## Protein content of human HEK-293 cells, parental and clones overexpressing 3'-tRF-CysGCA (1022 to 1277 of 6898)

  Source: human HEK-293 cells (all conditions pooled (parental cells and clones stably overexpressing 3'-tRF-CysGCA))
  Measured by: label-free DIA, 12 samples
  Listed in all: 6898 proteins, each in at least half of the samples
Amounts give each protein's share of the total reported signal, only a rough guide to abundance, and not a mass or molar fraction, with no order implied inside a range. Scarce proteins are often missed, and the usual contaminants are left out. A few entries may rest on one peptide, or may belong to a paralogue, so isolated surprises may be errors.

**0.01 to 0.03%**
Gene	Name
AAAS	Aladin
AAMP	Angio-associated migratory cell protein
ACAA2	3-ketoacyl-CoA thiolase, mitochondrial
ACIN1	Apoptotic chromatin condensation inducer in the nucleus
ACSL3/ACSL4	Fatty acid CoA ligase Acsl3
ACTL6A	Actin-like protein 6A
ADISSP	Adipose-secreted signaling protein
ADRM1	Proteasomal ubiquitin receptor ADRM1
ALDH9A1	4-trimethylaminobutyraldehyde dehydrogenase
ANAPC5	Anaphase-promoting complex subunit 5
AP1M1	AP-1 complex subunit mu-1
AP2A1	AP-2 complex subunit alpha-1
AP3M1	AP-3 complex subunit mu-1
ARCN1	Coatomer subunit delta
ARL6IP1	ADP-ribosylation factor-like protein 6-interacting protein 1
ARL6IP5	PRA1 family protein 3
ARPC1A	Actin-related protein 2/3 complex subunit 1A
ARPC2	Actin-related protein 2/3 complex subunit 2
ATAD3B	ATPase family AAA domain-containing protein 3B
ATP5PD	ATP synthase peripheral stalk subunit d, mitochondrial
ATP6V0C	V-type proton ATPase 16 kDa proteolipid subunit c
BAG6	Large proline-rich protein BAG6
BANF1	Barrier-to-autointegration factor
BOP1	Ribosome biogenesis protein BOP1
BPNT1	3'(2'),5'-bisphosphate nucleotidase 1
BYSL	Bystin
BZW1	eIF5-mimic protein 2
CA2	Carbonic anhydrase 2
CADM1	Cell adhesion molecule 1
CAPNS2/CAPNS1	Calpain small subunit 2
CAPZA2	F-actin-capping protein subunit alpha-2
CDK4	Cyclin-dependent kinase 4
CHAF1B	Chromatin assembly factor 1 subunit B
CHCHD2/CHCHD2P9	Coiled-coil-helix-coiled-coil-helix domain-containing protein 2
CHD4	Chromodomain-helicase-DNA-binding protein 4
CHMP4B	Charged multivesicular body protein 4b
CISD2	CDGSH iron-sulfur domain-containing protein 2
CKAP5	Cytoskeleton-associated protein 5
CLASP2	CLIP-associating protein 2
CLIC4	Chloride intracellular channel protein 4
CMBL	Carboxymethylenebutenolidase homolog
CNDP2	Cytosolic non-specific dipeptidase
CNIH4	Protein cornichon homolog 4
CNN3	Calponin-3
CNOT1	CCR4-NOT transcription complex subunit 1
COPG1/COPG2	Coatomer subunit gamma-1
CORO1B	Coronin-1B
CPNE1	Copine-1
CRKL	Crk-like protein
CSNK2B	Casein kinase II subunit beta
CSTF3	Cleavage stimulation factor subunit 3
CTBP2/CTBP1	C-terminal-binding protein 2
CTCF	Transcriptional repressor CTCF
CTPS2	CTP synthase 2
CTSC	Dipeptidyl peptidase 1
CYB5B	Cytochrome b5 type B
DBN1	Drebrin
DCP1A	mRNA-decapping enzyme 1A
DCTPP1	dCTP pyrophosphatase 1
DENR	Density-regulated protein
DHFR	Dihydrofolate reductase
DHX57/DHX36	Putative ATP-dependent RNA helicase DHX57
DIAPH1	Protein diaphanous homolog 1
DNAJA2	DnaJ homolog subfamily A member 2
DNM3/DNM2/DNM1	Dynamin-3
DPYSL2	Dihydropyrimidinase-related protein 2
DSTN	Destrin
DYNC1I2	Cytoplasmic dynein 1 intermediate chain 2
DYNC1LI1	Cytoplasmic dynein 1 light intermediate chain 1
ECH1	Delta(3,5)-Delta(2,4)-dienoyl-CoA isomerase, mitochondrial
ECPAS	Proteasome adapter and scaffold protein ECM29
EDC4	Enhancer of mRNA-decapping protein 4
EDF1	Endothelial differentiation-related factor 1
EEF1E1	Eukaryotic translation elongation factor 1 epsilon-1
EIF3I	Eukaryotic translation initiation factor 3 subunit I
EIF4G2	Eukaryotic translation initiation factor 4 gamma 2
EIF4G3/EIF4G1	Eukaryotic translation initiation factor 4 gamma 3
ELAC2	Zinc phosphodiesterase ELAC protein 2
ELAVL2/ELAVL1/ELAVL4	ELAV-like protein 2
ELOC	Elongin-C
ERAL1	GTPase Era, mitochondrial
ERP44	Endoplasmic reticulum resident protein 44
ESD	S-formylglutathione hydrolase
FABP5	Fatty acid-binding protein 5
FAM120A	Constitutive coactivator of PPAR-gamma-like protein 1
FARSB	Phenylalanine--tRNA ligase beta subunit
FAU	Ubiquitin-like FUBI-ribosomal protein eS30 fusion protein
FDFT1	Squalene synthase
FDXR	NADPH:adrenodoxin oxidoreductase, mitochondrial
FHL1	Four and a half LIM domains protein 1
FLII	Protein flightless-1 homolog
FMR1/FXR2	Fragile X messenger ribonucleoprotein 1
G3BP2/G3BP1	Ras GTPase-activating protein-binding protein 2
GATD3	Glutamine amidotransferase-like class 1 domain-containing protein 3, mitochondrial
GCSH	Glycine cleavage system H protein, mitochondrial
GDPD1	Lysophospholipase D GDPD1
GFPT1	Glutamine--fructose-6-phosphate aminotransferase [isomerizing] 1
GLMN	Glomulin
GNA11	Guanine nucleotide-binding protein subunit alpha-11
GNG5B/GNG5	Guanine nucleotide-binding protein G(I)/G(S)/G(O) subunit gamma-5B
GNPNAT1	Glucosamine 6-phosphate N-acetyltransferase
GPS1	COP9 signalosome complex subunit 1
GSTK1	Glutathione S-transferase kappa 1
GYG1	Glycogenin-1
HDHD5	Haloacid dehalogenase-like hydrolase domain-containing 5
HDLBP	Vigilin
HEXA	Beta-hexosaminidase subunit alpha
HK1	Hexokinase-1
HLA-A	HLA class I histocompatibility antigen, A alpha chain
HLA-C	HLA class I histocompatibility antigen, C alpha chain
HMGCL	Hydroxymethylglutaryl-CoA lyase, mitochondrial
HMGN2/HMGN3	Non-histone chromosomal protein HMG-17
HSD17B12	Very-long-chain 3-oxoacyl-CoA reductase
HSPE1	10 kDa heat shock protein, mitochondrial
IDH3G	Isocitrate dehydrogenase [NAD] subunit gamma, mitochondrial
IPO9	Importin-9
IQGAP2	Ras GTPase-activating-like protein IQGAP2
ITGB6	Integrin beta-6
JUP/CTNNB1	Junction plakoglobin
KCTD12/KCTD16	BTB/POZ domain-containing protein KCTD12
KIF5B	Kinesin-1 heavy chain
KRAS/NRAS	GTPase KRas
LANCL1	Glutathione S-transferase LANCL1
LAP3	Cytosol aminopeptidase
LARP1	La-related protein 1
LSM14B	Protein LSM14 homolog B
MAN1C1	Mannosyl-oligosaccharide 1,2-alpha-mannosidase IC
MANBA	Beta-mannosidase
MAPK3/MAPK4/MAPK1/…	Mitogen-activated protein kinase 3
MGAT2	Alpha-1,6-mannosyl-glycoprotein 2-beta-N-acetylglucosaminyltransferase
MLH1	DNA mismatch repair protein Mlh1
MOGS	Mannosyl-oligosaccharide glucosidase
MPDU1	Mannose-P-dolichol utilization defect 1 protein
MPI	Mannose-6-phosphate isomerase
MPP2	MAGUK p55 subfamily member 2
MPST	3-mercaptopyruvate sulfurtransferase
MRPL15	Large ribosomal subunit protein uL15m
MRPL37	Large ribosomal subunit protein mL37
MTA1	Metastasis-associated protein MTA1
MTDH	Protein LYRIC
MTHFD1L	Monofunctional C1-tetrahydrofolate synthase, mitochondrial
MYG1	MYG1 exonuclease
NAPA	Alpha-soluble NSF attachment protein
NAT10	RNA cytidine acetyltransferase
NDRG1	Protein NDRG1
NDUFA11	NADH dehydrogenase [ubiquinone] 1 alpha subcomplex subunit 11
NDUFA12	NADH dehydrogenase [ubiquinone] 1 alpha subcomplex subunit 12
NDUFA9	NADH dehydrogenase [ubiquinone] 1 alpha subcomplex subunit 9, mitochondrial
NDUFS1	NADH-ubiquinone oxidoreductase 75 kDa subunit, mitochondrial
NDUFS7	NADH dehydrogenase [ubiquinone] iron-sulfur protein 7, mitochondrial
NHLRC2	NHL repeat-containing protein 2
NISCH	Nischarin
NNT	NAD(P) transhydrogenase, mitochondrial
NPC2	NPC intracellular cholesterol transporter 2
NPM3	Nucleoplasmin-3
NUP214	Nuclear pore complex protein Nup214
NUP93	Nuclear pore complex protein Nup93
NUTF2	Nuclear transport factor 2
PBK	Lymphokine-activated killer T-cell-originated protein kinase
PDCD6	Programmed cell death protein 6
PIN1	Peptidyl-prolyl cis-trans isomerase NIMA-interacting 1
PITRM1	Presequence protease, mitochondrial
PLOD2	Procollagen-lysine,2-oxoglutarate 5-dioxygenase 2
PLP2	Proteolipid protein 2
PNN	Pinin
PPP1CA	Serine/threonine-protein phosphatase PP1-alpha catalytic subunit
PPP5C	Serine/threonine-protein phosphatase 5
PSMC4	26S proteasome regulatory subunit 6B
PSMD13	26S proteasome non-ATPase regulatory subunit 13
PSMD14	26S proteasome non-ATPase regulatory subunit 14
PSMD4	26S proteasome non-ATPase regulatory subunit 4
PSMD7	26S proteasome non-ATPase regulatory subunit 7
PSPH	Phosphoserine phosphatase
PUM3	Pumilio homolog 3
PYCR2	Pyrroline-5-carboxylate reductase 2
RAD23B	UV excision repair protein RAD23 homolog B
RANBP2	E3 SUMO-protein ligase RanBP2
RAP1B/RAP1BL	Ras-related protein Rap-1b
RAVER1	Ribonucleoprotein PTB-binding 1
RBM3	RNA-binding protein 3
RDX	Radixin
RFC2	Replication factor C subunit 2
RFC4	Replication factor C subunit 4
RO60	RNA-binding protein RO60
ROMO1	Reactive oxygen species modulator 1
RP2	Protein XRP2
RPA3	Replication protein A 14 kDa subunit
RPL24	Large ribosomal subunit protein eL24
SAMM50	Sorting and assembly machinery component 50 homolog
SAP18	Histone deacetylase complex subunit SAP18
SCAMP3	Secretory carrier-associated membrane protein 3
SEC23A	Protein transport protein Sec23A
SEC23IP	SEC23-interacting protein
SEC31A	Protein transport protein Sec31A
SEC61B	Protein transport protein Sec61 subunit beta
SEPTIN8	Septin-8
SF1	Splicing factor 1
SF3A3	Splicing factor 3A subunit 3
SH3GLB1	Endophilin-B1
SLC25A13	Electrogenic aspartate/glutamate antiporter SLC25A13, mitochondrial
SLC3A2	Amino acid transporter heavy chain SLC3A2
SMARCA5/SMARCA1	SWI/SNF-related matrix-associated actin-dependent regulator of chromatin subfamily A member 5
SMARCB1	SWI/SNF-related matrix-associated actin-dependent regulator of chromatin subfamily B member 1
SMN1	Survival motor neuron protein
SMS	Spermine synthase
SNRPA	U1 small nuclear ribonucleoprotein A
SNX1/SNX2	Sorting nexin-1
SPTAN1	Spectrin alpha chain, non-erythrocytic 1
SRRM1	Serine/arginine repetitive matrix protein 1
SSBP1	Single-stranded DNA-binding protein, mitochondrial
SSR4	Translocon-associated protein subunit delta
STMN4/STMN1/STMN3/…	Stathmin-4
STOM	Stomatin
STRAP	Serine-threonine kinase receptor-associated protein
SUCLG1	Succinate--CoA ligase [ADP/GDP-forming] subunit alpha, mitochondrial
SUMO1P1/SUMO1	Small ubiquitin-related modifier 5
SUPT6H	Transcription elongation factor SPT6
SYNJ2BP	Synaptojanin-2-binding protein
TARDBP	TAR DNA-binding protein 43
TCOF1	Treacle protein
TFAM	Transcription factor A, mitochondrial
THRAP3	Thyroid hormone receptor-associated protein 3
TJP1	Tight junction protein 1
TM9SF2	Transmembrane 9 superfamily member 2
TM9SF3	Transmembrane 9 superfamily member 3
TM9SF4	Transmembrane 9 superfamily member 4
TMED9	Transmembrane emp24 domain-containing protein 9
TMEM97	Sigma intracellular receptor 2
TOMM20	Mitochondrial import receptor subunit TOM20 homolog
TOMM5	Mitochondrial import receptor subunit TOM5 homolog
TSFM	Elongation factor Ts, mitochondrial
TSR1	Pre-rRNA-processing protein TSR1 homolog
TUBAL3	Tubulin alpha chain-like 3
TXNDC17	Thioredoxin domain-containing protein 17
TXNL1	Thioredoxin-like protein 1
TXNRD1	Thioredoxin reductase 1, cytoplasmic
TXNRD2/TXNRD1	Thioredoxin reductase 2, mitochondrial
UBE2C	Ubiquitin-conjugating enzyme E2 C
UBE2D2/UBE2D3	Ubiquitin-conjugating enzyme E2 D2
UBE2E1	Ubiquitin-conjugating enzyme E2 E1
UBE2E2/UBE2E3	Ubiquitin-conjugating enzyme E2 E2
UBE2I	SUMO-conjugating enzyme UBC9
UQCRC1/PMPCB	Cytochrome b-c1 complex subunit 1, mitochondrial
UROD	Uroporphyrinogen decarboxylase
USP11	Ubiquitin carboxyl-terminal hydrolase 11
USP9X	Ubiquitin carboxyl-terminal hydrolase 9X
USP9Y/USP9X	Ubiquitin carboxyl-terminal hydrolase 9Y
VBP1	Prefoldin subunit 3
VIRMA	Protein virilizer homolog
VMA21	Vacuolar ATPase assembly integral membrane protein VMA21
VPS11	Vacuolar protein sorting-associated protein 11 homolog
VPS35	Vacuolar protein sorting-associated protein 35
WDR74	WD repeat-containing protein 74
WDR77	Methylosome protein WDR77
WDR82	WD repeat-containing protein 82
ZNF207	BUB3-interacting and GLEBS motif-containing protein ZNF207